**Pseudomonas aeruginosa Iron-binding protein IscA (iscA)**

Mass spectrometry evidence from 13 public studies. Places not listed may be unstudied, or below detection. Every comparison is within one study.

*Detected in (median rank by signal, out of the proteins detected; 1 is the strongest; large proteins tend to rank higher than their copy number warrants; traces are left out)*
- cultured cells | no. 920 of 2900 (10 studies, middle half 770 to 1100)
- cultured cells (Pseudomonas aeruginosa with Pseudomonas phage phiKZ) | no. 1300 of 3000 (2 studies, 1200 to 1400)
- cultured cells (Pseudomonas aeruginosa with Pseudomonas phage WCHPA-P1) | no. 1900 of 3400 (1 study)

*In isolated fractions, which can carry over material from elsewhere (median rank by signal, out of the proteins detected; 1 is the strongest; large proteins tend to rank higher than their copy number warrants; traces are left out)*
- cultured cells, soluble fraction | no. 420 of 2200 (1 study)

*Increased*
- oxaborole-resistant mutant 5 vs wild type, in Pseudomonas aeruginosa cultured in LB medium to early stationary phase: 1.9x (n=4)
- oxaborole-resistant mutant 7 vs wild type, in Pseudomonas aeruginosa cultured in LB medium to early stationary phase: 3.2x (n=4)
- oxaborole-resistant mutant 10 vs wild type, in Pseudomonas aeruginosa cultured in LB medium to early stationary phase: 3.3x (n=4)

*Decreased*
- carbenicillin (4 h) vs untreated 4 h control, in Pseudomonas aeruginosa clinical isolate LESB58 grown in cation-adjusted Mueller-Hinton broth: 2.3x (n=4)